Mus musculus Tom1l1, TOM1-like protein 1

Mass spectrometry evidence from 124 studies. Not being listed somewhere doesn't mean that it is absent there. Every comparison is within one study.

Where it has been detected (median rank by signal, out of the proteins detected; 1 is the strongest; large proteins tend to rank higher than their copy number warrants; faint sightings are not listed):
- pancreas  #2300 of 7400 (2 studies, 1200 to 3400)
- reticulocytes  #1300 of 2000 (1 study)
- cortex  #2600 of 6700 (1 study)
- lens fiber cells  #1600 of 2300 (1 study)
- pancreatic cancer organoids  #2500 of 5100 (1 study)
- mIMCD3 cells  #2700 of 5400 (1 study)
- oocytes  #2200 of 3800 (2 studies, 2000 to 2500)
- astrocytes  #3000 of 6800 (2 studies, 2600 to 3500)
- pancreatic cancer cells  #3200 of 7100 (1 study)
- small intestine  #2900 of 6000 (2 studies, 2400 to 3500)
- hippocampus  #3100 of 6600 (4 studies, 2800 to 3800)
- small cell lung cancer cells  #2900 of 5700 (1 study)
- full-grown oocytes  #2500 of 4200 (1 study)
- colon epithelial cells  #3200 of 6800 (3 studies, 2500 to 4200)
- bone marrow  #3500 of 7600 (2 studies, 3500 to 3600)
- lung  #3500 of 7400 (6 studies, 2000 to 5400)
- paw skin  #3400 of 6900 (2 studies)
- pancreatic islets  #3600 of 7200 (4 studies, 3300 to 3800)
- RAW264.7 cells  #3200 of 5700 (2 studies, 2400 to 4000)
- cortico-hippocampal neurons  #2700 of 4000 (1 study)
- mini-oocytes  #3300 of 6000 (1 study)
- colon epithelium (Mus musculus with Citrobacter rodentium)  #3400 of 6300 (1 study)
- heart  #3000 of 4700 (4 studies, 2000 to 4000)
- right atrium  #3300 of 5500 (2 studies, 2900 to 3600)
- embryonic fibroblasts  #3700 of 6800 (6 studies, 2500 to 5000)
- midbrain  #3200 of 5100 (1 study)
- liver  #3600 of 6400 (22 studies, middle half 3100 to 4200)
- large intestine  #3900 of 7300 (1 study)
- embryonic stem cells  #3500 of 5800 (2 studies, 2400 to 4600)
- pluripotent stem cells  #3900 of 7000 (1 study)
- stomach  #4000 of 7400 (2 studies, 3800 to 4100)
- colon  #4500 of 9400 (2 studies, 4100 to 4900)
- striatum  #3800 of 6500 (3 studies, 3100 to 6000)
- kidney  #3700 of 6000 (3 studies, 3600 to 5700)
- spermatocytes  #4000 of 7000 (1 study)
- lung adenocarcinoma cells  #3600 of 5500 (1 study)
- cerebellum  #3900 of 6600 (3 studies, 2700 to 4200)
- forebrain  #4300 of 7600 (1 study)
- hypothalamus  #4100 of 6700 (2 studies, 3800 to 4400)
- gonadal adipose tissue  #4000 of 6400 (1 study)
- spleen  #4600 of 8300 (5 studies, 3100 to 5400)
- left atrium  #3800 of 5500 (1 study)
- visceral adipose tissue  #4100 of 6300 (2 studies, 2200 to 5900)
- spinal cord stem cell cultures  #4500 of 7700 (1 study)
- B16-F10 cells  #4400 of 7400 (1 study)
- Neuro-2a cells  #4400 of 7200 (2 studies, 4000 to 4900)
- ovary  #4600 of 7900 (1 study)
- proximal colon  #4000 of 5900 (1 study)
- cultured microglia  #4400 of 7000 (1 study)
- prefrontal cortex  #4200 of 6400 (1 study)
- lung fibroblasts  #4500 of 7100 (1 study)
- intestine  #4700 of 7800 (2 studies, 4200 to 5300)
- BV-2 cells  #4900 of 8100 (1 study)
- cerebral cortex  #4500 of 6800 (1 study)
- hepatocytes  #4900 of 7700 (2 studies, 4700 to 5000)
- brain  #5000 of 7900 (6 studies, 3900 to 6200)
- brain endothelial cells  #4800 of 7200 (1 study)
- podocytes  #5000 of 7400 (1 study)
- posterior presomitic mesoderm  #5100 of 7400 (1 study)
- blood progenitor cells  #5700 of 8300 (1 study)
- testis  #5800 of 8400 (3 studies, 3400 to 5900)
- subcutaneous adipose tissue  #5900 of 8700 (1 study)

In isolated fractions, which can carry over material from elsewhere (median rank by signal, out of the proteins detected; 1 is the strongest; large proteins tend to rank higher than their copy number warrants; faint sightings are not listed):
- B16-F1R2 cells, extracellular vesicles  #420 of 1500 (1 study)

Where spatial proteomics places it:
- cytoplasm  liver

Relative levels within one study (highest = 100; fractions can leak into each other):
- small intestine 100, spleen 76, heart 74, bone marrow 64, down to subcutaneous white adipose tissue 43
- paw skin 100, dorsal spinal cord 50, sciatic nerve 34, dorsal root ganglion 33
- fractions of 4T1 cells: small extracellular vesicles 100, motile vesicles 16, large extracellular vesicles 14, blebbisomes 8, down to 2800 g pellet 6

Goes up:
- single pre-implantation mouse embryos; mTOR inhibitor (5 days) vs normal E4.5: 2-fold (n=4)
- mouse embryonic fibroblasts and early iPSC colonies during reprogramming with Yamanaka factors; day 3 vs day 0 of reprogramming, CYLD-deficient: quantified only in KO day 3 (n=3)
- mini-gut organoids grown from mouse Lgr5+ intestinal stem cells in Matrigel; differentiated enterocyte-like state (Wnt inhibition with IWP-2) vs crypt-like state (Wnt stimulation with CHIR99021): 1.7-fold (n=3)
- mini-gut organoids grown in Matrigel from mouse Lgr5+ intestinal stem cells; differentiated (Wnt inhibition, IWP-2) vs crypt-like (Wnt stimulation, CHIR99021): 1.8-fold (n=3)
- liver of mice; liver-specific Lonp1 knockout vs wild type: 2.1-fold (n=3)
- cultured primary mouse mast cells; IL-4 vs untreated: 2-fold (n=4)
- cultured primary mouse mast cells; IgE and IL-4 vs untreated: 2.2-fold (n=4)
- cultured primary mouse mast cells; IgE and IL-33 vs untreated: 1.7-fold (n=4)
- cultured primary mouse mast cells; IL-4 and IL-33 vs untreated: 2.5-fold (n=4)
- cultured primary mouse mast cells; IgE, IL-4 and IL-33 vs untreated: 2.5-fold (n=4)
- mouse MIN6 pancreatic beta-cells; Tmed6 knockdown vs control: 1.6-fold (n=4)
- oocytes isolated from mouse ovaries; postnatal day 5 vs day 2: 1.6-fold (n=6)
- oocytes isolated from mouse ovaries; postnatal day 10 vs day 5: 1.7-fold (n=6)
- pancreatic islets of female mice; beta-cell Vps41 knockout vs floxed control: 1.7-fold (n=3)

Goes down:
- EpCAM+ colonic epithelial cells sorted from distal colon of C57BL/6 mice; CRM12 C. rodentium-attached cells (6 dpi) vs uninfected: 1.3-fold (n=3)
- cultured mouse cells with mutant ZNG1 vs cultured mouse cells with wild-type ZNG1; ZNG1 mutant vs wild type, both with Beng50: 1.7-fold (n=4)
- mouse embryonic fibroblasts and early iPSC colonies during reprogramming with Yamanaka factors; CYLD-deficient vs wild-type, day 3 of reprogramming: 1.8-fold (n=3)
- mouse embryonic fibroblasts and early iPSC colonies during reprogramming with Yamanaka factors; CYLD-deficient vs wild-type, day 4 of reprogramming: 2.1-fold (n=3)
- mouse embryonic stem cells (E14TG2a) differentiated towards epiblast-like cells; 48 h of epiblast-like cell induction vs untreated: 1.7-fold (n=4)
- intestinal epithelial cells isolated from the colon of mice; wild-type Citrobacter rodentium infection vs uninfected: 1.4-fold (n=2)
- kidney of adult male C57Bl6 mice; 30% caloric restriction vs ad libitum feeding, both with vehicle: quantified only in ad libitum (n=5)
- liver of male C57BL/6 mice; CCl4 vs olive oil control: 1.3-fold (n=3)
- quiescent primary lung fibroblasts from mice, grown to confluence in culture; 450 mOsm/l medium vs 350 mOsm/l control, both at 37 °C: 1.4-fold (n=2)
- mouse MBEC4 brain microvascular endothelial cells; GCN2iB vs DMSO, in low arginine medium: 1.6-fold (n=3)
- mouse MH22a hepatoma cells; tirapazamine-resistant subline (kept in 5 µM tirapazamine) vs parental line: 1.5-fold (n=3)
- oocytes isolated from mouse ovaries; postnatal day 15 vs day 10: 1.8-fold (n=6)
- sorted male germ cells from mouse testis; zygotene vs leptotene spermatocytes: 3.2-fold (n=3)
- spleen of C57BL/6J mice; 4 weeks vs 1 week of age: 1.9-fold (n=10)

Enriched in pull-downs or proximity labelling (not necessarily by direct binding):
- streptavidin pull-downs of biotinylated proteins from cortex of adult mice with astrocyte-specific AAV expression; astrocyte TurboID pull-down vs tdTomato control pull-down, both LPS-injected: quantified only in TurboID LPS (n=3)

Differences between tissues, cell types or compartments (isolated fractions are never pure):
- extracellular vesicles from mouse 4T1 breast cancer cells; MoVes vs small EVs: 5.4-fold lower (n=3)
- Mus musculus nuclear extract; kidney vs liver, ZT4: 2-fold lower (n=3)
- Mus musculus nuclear extract; kidney vs liver, ZT10: 2.4-fold lower (n=3)
- mouse neural stem cells; nucleus vs cytosol: 1.8-fold lower (n=4)

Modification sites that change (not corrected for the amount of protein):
- S170 phosphorylation (Q923U0): quiescent primary lung fibroblasts from mice, grown to confluence in culture; 450 mOsm/l medium vs 350 mOsm/l control, both at 37 °C: 1.4-fold lower (n=2)
- S170 phosphorylation (Q923U0): mouse NMuMG mammary epithelial cells stably expressing the indicated construct; Fgfr2 lacking exon 18 overexpression vs GFP: 1.9-fold lower (n=4)
- Y109 phosphotyrosine (Q923U0): mouse NMuMG mammary epithelial cells stably expressing the indicated construct; Fgfr2 lacking exon 18 vs full-length Fgfr2: 2.6-fold lower (n=3)
- Y11 phosphotyrosine (Q923U0): mouse NMuMG mammary epithelial cells stably expressing the indicated construct; Fgfr2 lacking exon 18 vs full-length Fgfr2: quantified only in Fgfr2-FL (n=3)